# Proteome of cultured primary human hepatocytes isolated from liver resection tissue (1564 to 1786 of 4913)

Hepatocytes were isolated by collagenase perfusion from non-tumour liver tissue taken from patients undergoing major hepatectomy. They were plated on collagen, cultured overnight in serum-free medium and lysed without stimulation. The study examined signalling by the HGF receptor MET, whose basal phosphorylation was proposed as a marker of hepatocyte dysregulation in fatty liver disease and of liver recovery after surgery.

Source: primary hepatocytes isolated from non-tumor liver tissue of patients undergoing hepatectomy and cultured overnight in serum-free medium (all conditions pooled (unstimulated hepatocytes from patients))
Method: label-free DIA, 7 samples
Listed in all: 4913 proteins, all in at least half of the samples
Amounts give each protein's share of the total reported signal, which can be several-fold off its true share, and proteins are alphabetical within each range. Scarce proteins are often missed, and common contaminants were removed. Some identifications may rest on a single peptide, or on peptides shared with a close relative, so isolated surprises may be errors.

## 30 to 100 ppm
gene	protein
A2M	Alpha-2-macroglobulin
ABCA6	ATP-binding cassette sub-family A member 6
ABCB1	ATP-dependent translocase ABCB1
ABCB11	Bile salt export pump
ABCB4	Phosphatidylcholine translocator ABCB4
ABCB8	Mitochondrial potassium channel ATP-binding subunit
ABCC6	Multidrug resistance-associated protein 6
ABCE1	ATP-binding cassette sub-family E member 1
ABCF1	ATP-binding cassette sub-family F member 1
ACADL	Long-chain specific acyl-CoA dehydrogenase, mitochondrial
ACBD5	Acyl-CoA-binding domain-containing protein 5
ALG2	Alpha-1,3/1,6-mannosyltransferase ALG2
APPL1	DCC-interacting protein 13-alpha
ARHGAP1	Rho GTPase-activating protein 1
ARHGDIB	Rho GDP-dissociation inhibitor 2
ASMTL	Probable bifunctional dTTP/UTP pyrophosphatase/methyltransferase protein
ATP5IF1	ATPase inhibitor, mitochondrial
ATP6V0D1	V-type proton ATPase subunit d 1
ATP6V1G1	V-type proton ATPase subunit G 1
BCL2L13	Bcl-2-like protein 13
BCS1L	Mitochondrial chaperone BCS1
BIN1	Myc box-dependent-interacting protein 1
BUB3	Mitotic checkpoint protein BUB3
C2orf72	Uncharacterized protein C2orf72
C9	Complement component C9
CA1	Carbonic anhydrase 1
CACYBP	Calcyclin-binding protein
CAPRIN1	Caprin-1
CARS1	Cysteine--tRNA ligase, cytoplasmic
CBX3	Chromobox protein homolog 3
CCAR2	Cell cycle and apoptosis regulator protein 2
CCDC90B	Coiled-coil domain-containing protein 90B, mitochondrial
CD151	CD151 antigen
CHPT1	Cholinephosphotransferase 1
CIAO2A	Cytosolic iron-sulfur assembly component 2A
CLPB	Mitochondrial disaggregase
CNPY3	Protein canopy homolog 3
COBLL1	Cordon-bleu protein-like 1
COPE	Coatomer subunit epsilon
COX18	Cytochrome c oxidase assembly protein COX18, mitochondrial
COX20	Cytochrome c oxidase assembly protein COX20, mitochondrial
CPNE1	Copine-1
CSNK2A1	Casein kinase II subunit alpha
DAZAP1	DAZ-associated protein 1
DBNL	Drebrin-like protein
DDC	Aromatic-L-amino-acid decarboxylase
DDI2	Protein DDI1 homolog 2
DDRGK1	DDRGK domain-containing protein 1
DDX21	Nucleolar RNA helicase 2
DDX6	Probable ATP-dependent RNA helicase DDX6
DHODH	Dihydroorotate dehydrogenase (quinone), mitochondrial
DHX15	ATP-dependent RNA helicase DHX15
DNAJA2	DnaJ homolog subfamily A member 2
DNM1L	Dynamin-1-like protein
DPYSL2	Dihydropyrimidinase-related protein 2
DUSP23	Dual specificity protein phosphatase 23
EGFR	Epidermal growth factor receptor
EHBP1	EH domain-binding protein 1
EHD4	EH domain-containing protein 4
EIF2B2	Translation initiation factor eIF2B subunit beta
EIF3F	Eukaryotic translation initiation factor 3 subunit F
EIF3J	Eukaryotic translation initiation factor 3 subunit J
ERH	Enhancer of rudimentary homolog
ETFRF1	Electron transfer flavoprotein regulatory factor 1
FARSA	Phenylalanine--tRNA ligase alpha subunit
FDFT1	Squalene synthase
FMC1	Protein FMC1 homolog
FMO4	Dimethylaniline monooxygenase [N-oxide-forming] 4
FXN	Frataxin, mitochondrial
GALNT2	Polypeptide N-acetylgalactosaminyltransferase 2
GDI1	Rab GDP dissociation inhibitor alpha
GET3	ATPase GET3
GGH	Gamma-glutamyl hydrolase
GLB1	Beta-galactosidase
GMPR2	GMP reductase 2
GNS	N-acetylglucosamine-6-sulfatase
GPHN	Gephyrin
GPX2	Glutathione peroxidase 2
GRB2	Growth factor receptor-bound protein 2
GSDMD	Gasdermin-D
GSTT2/GSTT2B	Glutathione S-transferase theta-2
H2AZ1/H2AZ2	Histone H2A.Z
HNRNPH3	Heterogeneous nuclear ribonucleoprotein H3
HNRNPR	Heterogeneous nuclear ribonucleoprotein R
HPCAL1	Hippocalcin-like protein 1
HRG	Histidine-rich glycoprotein
HSCB	Iron-sulfur cluster co-chaperone protein HscB
IAH1	Isoamyl acetate-hydrolyzing esterase 1 homolog
IBA57	Iron-sulfur cluster assembly factor IBA57, mitochondrial
IFIT1	Antiviral innate immune response effector IFIT1
ILF2	Interleukin enhancer-binding factor 2
ILK	Scaffold protein ILK
IPO7	Importin-7
ISG20	Interferon-stimulated gene 20 kDa protein
ITGA5	Integrin alpha-5
ITIH2	Inter-alpha-trypsin inhibitor heavy chain H2
KYAT3	Kynurenine--oxoglutarate transaminase 3
LANCL1	Glutathione S-transferase LANCL1
LGALS3BP	Galectin-3-binding protein
LPCAT3	Lysophospholipid acyltransferase 5
LPP	Lipoma-preferred partner
LRP1	Prolow-density lipoprotein receptor-related protein 1
LYPLA2	Acyl-protein thioesterase 2
LYSMD2	LysM and putative peptidoglycan-binding domain-containing protein 2
MAGT1	Dolichyl-diphosphooligosaccharide--protein glycosyltransferase subunit MAGT1
MAIP1	m-AAA protease-interacting protein 1, mitochondrial
MAK16	Protein MAK16 homolog
MAN2A1	Alpha-mannosidase 2
MAVS	Mitochondrial antiviral-signaling protein
MBNL1	Muscleblind-like protein 1
MPHOSPH10	U3 small nucleolar ribonucleoprotein protein MPP10
MPI	Mannose-6-phosphate isomerase
MRPS23	Small ribosomal subunit protein mS23
MSMO1	Methylsterol monooxygenase 1
MT-ATP8	ATP synthase F(0) complex subunit 8
MTHFD1L	Monofunctional C1-tetrahydrofolate synthase, mitochondrial
NAP1L4	Nucleosome assembly protein 1-like 4
NARS1	Asparagine--tRNA ligase, cytoplasmic
NDUFA11	NADH dehydrogenase [ubiquinone] 1 alpha subcomplex subunit 11
NHERF2	Na(+)/H(+) exchange regulatory cofactor NHE-RF2
NSFL1C	NSFL1 cofactor p47
NUBP1	Cytosolic Fe-S cluster assembly factor NUBP1
NUCKS1	Nuclear ubiquitous casein and cyclin-dependent kinase substrate 1
NUDT16	U8 snoRNA-decapping enzyme
NUDT21	Cleavage and polyadenylation specificity factor subunit 5
NUDT8	Mitochondrial coenzyme A diphosphatase NUDT8
OAT	Ornithine aminotransferase, mitochondrial
OPA1	Dynamin-like 120 kDa protein, mitochondrial
ORM2	Alpha-1-acid glycoprotein 2
OTUB1	Ubiquitin thioesterase OTUB1
OXSR1	Serine/threonine-protein kinase OSR1
PACSIN2	Protein kinase C and casein kinase substrate in neurons protein 2
PACSIN3	Protein kinase C and casein kinase substrate in neurons protein 3
PALM3	Paralemmin-3
PBDC1	Protein PBDC1
PDCD5	Programmed cell death protein 5
PDE12	2',5'-phosphodiesterase 12
PDHX	Pyruvate dehydrogenase protein X component, mitochondrial
PDXDC1	Pyridoxal-dependent decarboxylase domain-containing protein 1
PEF1	Peflin
PEX14	Peroxisomal membrane protein PEX14
PHYKPL	5-phosphohydroxy-L-lysine phospho-lyase
PITPNA	Phosphatidylinositol transfer protein alpha isoform
PLOD2	Procollagen-lysine,2-oxoglutarate 5-dioxygenase 2
PLS1	Plastin-1
POLDIP2	Polymerase delta-interacting protein 2
PPL	Periplakin
PPM1A	Protein phosphatase 1A
PRPSAP1	Phosphoribosyl pyrophosphate synthase-associated protein 1
PSAP	Prosaposin
PSMD6	26S proteasome non-ATPase regulatory subunit 6
PSMD9	26S proteasome non-ATPase regulatory subunit 9
PTGES2	Prostaglandin E synthase 2
PTGR2	Prostaglandin reductase 2
PTGR3	Prostaglandin reductase 3
PTK2	Focal adhesion kinase 1
PUF60	Poly(U)-binding-splicing factor PUF60
RAB5B	Ras-related protein Rab-5B
RABL3	Rab-like protein 3
RALB	Ras-related protein Ral-B
RALY	RNA-binding protein Raly
RAP1A	Ras-related protein Rap-1A
RBBP4	Histone-binding protein RBBP4
RMDN1	Regulator of microtubule dynamics protein 1
RPA3	Replication protein A 14 kDa subunit
RPL36AL	Ribosomal protein eL42-like
RPS27L	Ribosomal protein eS27-like
RPS29	Small ribosomal subunit protein uS14
RUVBL2	RuvB-like 2
S100A6	Protein S100-A6
S100A9	Protein S100-A9
SCO2	Protein SCO2 homolog, mitochondrial
SCRN2	Secernin-2
SDC4	Syndecan-4
SDF2L1	Stromal cell-derived factor 2-like protein 1
SEC11A	Signal peptidase complex catalytic subunit SEC11A
SEC62	Translocation protein SEC62
SELENOO	Protein adenylyltransferase SelO, mitochondrial
SEPTIN7	Septin-7
SF3A1	Splicing factor 3A subunit 1
SF3B1	Splicing factor 3B subunit 1
SIGMAR1	Sigma non-opioid intracellular receptor 1
SIRT3	NAD-dependent protein deacetylase sirtuin-3, mitochondrial
SKP1	S-phase kinase-associated protein 1
SLC22A9	Organic anion transporter 7
SLC67A1	Solute carrier family 67 member A1
SNRPD1	Small nuclear ribonucleoprotein Sm D1
SNU13	NHP2-like protein 1
SNX12	Sorting nexin-12
SNX5	Sorting nexin-5
SPCS1	Signal peptidase complex subunit 1
SRP14	Signal recognition particle 14 kDa protein
SRP54	Signal recognition particle subunit SRP54
SRRT	Serrate RNA effector molecule homolog
STAU1	Double-stranded RNA-binding protein Staufen homolog 1
STIM1	Stromal interaction molecule 1
SULT1B1	Sulfotransferase 1B1
TAPBP	Tapasin
TARDBP	TAR DNA-binding protein 43
TARS2	Threonine--tRNA ligase, mitochondrial
TFRC	Transferrin receptor protein 1
TIAL1	Nucleolysin TIAR
TM9SF2	Transmembrane 9 superfamily member 2
TMBIM6	Bax inhibitor 1
TMED5	Transmembrane emp24 domain-containing protein 5
TMEM120A	Transmembrane protein 120A
TOMM40	Mitochondrial import receptor subunit TOM40 homolog
TOP1	DNA topoisomerase 1
TOR1AIP1	Torsin-1A-interacting protein 1
TOR1AIP2	Torsin-1A-interacting protein 2
TPMT	Thiopurine S-methyltransferase
TRIM25	E3 ubiquitin/ISG15 ligase TRIM25
TTPA	Alpha-tocopherol transfer protein
TWF2	Twinfilin-2
U2AF2	Splicing factor U2AF 65 kDa subunit
UBE2M	NEDD8-conjugating enzyme Ubc12
UFC1	Ubiquitin-fold modifier-conjugating enzyme 1
UFM1	Ubiquitin-fold modifier 1
UGT2A3	UDP-glucuronosyltransferase 2A3
UMPS	Uridine 5'-monophosphate synthase
VPS26A	Vacuolar protein sorting-associated protein 26A
XPNPEP1	Xaa-Pro aminopeptidase 1
ZMPSTE24	CAAX prenyl protease 1 homolog